## T-complex protein 1 subunit beta (ZEAMMB73_Zm00001d040257) in Zea mays [A0A1D6MPG6]

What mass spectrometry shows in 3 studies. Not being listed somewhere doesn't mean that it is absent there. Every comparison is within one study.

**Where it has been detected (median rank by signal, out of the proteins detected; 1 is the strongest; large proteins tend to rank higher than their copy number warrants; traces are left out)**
root; rank 600 of 2200 (1 study)
embryo; rank 640 of 1700 (1 study)
root (Zea mays with Herbaspirillum seropedicae); rank 650 of 1000 (1 study)

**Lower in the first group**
callus induced from immature embryo (one month) vs immature embryo, in callus induced in culture from immature zygotic embryos of maize Tuxpeño VS-535 vs immature zygotic embryos of maize Tuxpeño VS-535: quantified only in Immature embryo (n=3)
mature embryo vs immature embryo, in mature zygotic embryos of maize Tuxpeño VS-535 vs immature zygotic embryos of maize Tuxpeño VS-535: 2.1× (n=3)